# 26S proteasome regulatory subunit T6 (MGAL_10B071667) in Mytilus galloprovincialis

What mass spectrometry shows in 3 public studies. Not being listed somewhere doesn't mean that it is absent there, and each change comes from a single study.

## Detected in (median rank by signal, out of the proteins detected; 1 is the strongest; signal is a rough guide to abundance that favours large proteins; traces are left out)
- oocytes | #260 of 2700 (1 study)
- gill | #820 of 3600 (1 study)
- hemocytes | #480 of 1100 (1 study)